## Arid3b (AT-rich interactive domain-containing protein 3B), Mus musculus

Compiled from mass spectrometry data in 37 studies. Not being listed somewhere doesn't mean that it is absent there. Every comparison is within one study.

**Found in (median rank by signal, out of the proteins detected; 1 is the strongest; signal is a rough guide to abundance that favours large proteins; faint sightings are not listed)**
• calvaria; #350 of 4600 (1 study)
• posterior presomitic mesoderm; #860 of 7400 (1 study)
• anterior presomitic mesoderm; #1100 of 7500 (1 study)
• somites; #1100 of 7500 (1 study)
• embryo; #1800 of 5700 (1 study)
• head; #2100 of 5800 (1 study)
• pluripotent stem cells; #2300 of 7000 (1 study)
• CGR8 cells; #2300 of 6000 (1 study)
• gastruloids; #2300 of 5000 (1 study)
• ventral tegmental area; #1800 of 3200 (1 study)
• spermatogonia; #3100 of 7300 (1 study)
• forearm bone; #3100 of 6400 (1 study)
• B cells; #3600 of 7500 (1 study)
• activated B cells; #3900 of 7800 (2 studies, 3600 to 4200)
• retinal progenitor cells; #3100 of 4700 (1 study)
• embryonic stem cells; #3500 of 5900 (14 studies, middle half 3000 to 3600)
• pelvis; #3700 of 6100 (1 study)
• blood progenitor cells; #5200 of 8300 (1 study)

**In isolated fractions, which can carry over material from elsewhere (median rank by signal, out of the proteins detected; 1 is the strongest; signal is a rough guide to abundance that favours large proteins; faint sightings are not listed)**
• pluripotent stem cells, chromatin; #930 of 5600 (1 study)
• embryonic stem cells, chromatin; #1200 of 7900 (1 study)
• embryonic stem cells, nucleus; #1400 of 4900 (2 studies, 700 to 2000)

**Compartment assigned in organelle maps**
• nuclear chromatin; E14TG2a cells
• chromatin; E14TG2a cells

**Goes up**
• CD3/CD28 activation for 48 h vs non-stimulated, empty vector [primary CD4+ T cells from mice transduced with an empty vector]: 1.5x (n=4)
• serum/LIF steady state vs 2iL ground state [mouse E14Tg2a embryonic stem cells]: 2.1x (n=3)
• epiblast-like stem cells (72 h) vs 2iL ground state [mouse E14Tg2a embryonic stem cells]: 1.9x (n=3)
• XO vs XX wild type [female 1.8 XX mouse embryonic stem cells]: 1.5x (n=6)
• 96 h vs 0 h [mouse embryonic stem cell-derived gastruloids]: 3.4x (n=3)
• 120 h vs 0 h [mouse embryonic stem cell-derived gastruloids]: 4.5x (n=3)
• 72 h vs 0 h [mouse embryonic stem cell-derived gastruloids]: 2.6x (n=3)

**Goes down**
• activated vs naive [primary B cells from mouse lymph nodes]: quantified only in Naive (n=3)
• anti-CD40 (40 h) vs naive [B cells purified from lymph nodes of adult C57BL/6 mice]: 1.7x (n=3)
• anti-IgM (40 h) vs naive [B cells purified from lymph nodes of adult C57BL/6 mice]: 8.8x (n=3)
• anti-IgM + anti-CD40 (40 h) vs naive [B cells purified from lymph nodes of adult C57BL/6 mice]: 4.5x (n=3)
• anti-IgM + anti-CD40 + IL-4 (40 h) vs naive [B cells purified from lymph nodes of adult C57BL/6 mice]: 2x (n=3)
• anti-IgM + IL-4 (40 h) vs naive [B cells purified from lymph nodes of adult C57BL/6 mice]: 1.9x (n=3)
• 2iL to serum/LIF for 1 day vs 2iL [mouse E14Tg2a embryonic stem cells]: quantified only in 2iL ground state (n=3)
• anti-IL-17RA antibody vs vehicle gel, both with imiquimod [back skin of adult mice]: 1.9x (n=6)
• zygotene vs leptotene spermatocytes [sorted male germ cells from mouse testis]: 4.9x (n=3)

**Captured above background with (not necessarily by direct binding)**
• biotin-labelled p300 proximity pull-down vs no-biotin control [streptavidin pull-downs from mouse embryonic stem cells expressing a p300 proximity-labelling fusion]: quantified only in Plus biotin (n=6)
• BRD2 (anti-mAID) pull-down vs IgG control [anti-mAID pull-downs from nuclear extracts of mouse embryonic stem cells with endogenous BRD2-mAID-V5]: quantified only in BRD2 pull-down (n=3)
• biotin-labelled p300 proximity pull-down vs no-biotin control [streptavidin pull-downs from mouse gastruloids expressing a p300 proximity-labelling fusion]: 4.6x (n=3)

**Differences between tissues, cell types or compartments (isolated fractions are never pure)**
• BFP-positive vs reporter-negative cells [FACS-sorted cells from mouse embryonic stem cell-derived gastruloids]: 2.4x lower (n=3)
• GFP-positive vs reporter-negative cells [FACS-sorted cells from mouse embryonic stem cell-derived gastruloids]: 1.7x higher (n=3)
• villi vs crypts, both pair-fed [Mus musculus]: 3.2x lower (n=7)

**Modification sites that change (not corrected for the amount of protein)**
• S309 phosphorylation (Q9Z1N7): 4OHT induction of cRAF-ErT2 (2 h) vs non-induced, both with DMSO [Erk1-knockout, Erk2-null mouse embryonic stem cells expressing analogue-sensitive Erk2 Q103A and inducible cRAF-ErT2]: 2.8x higher (n=3)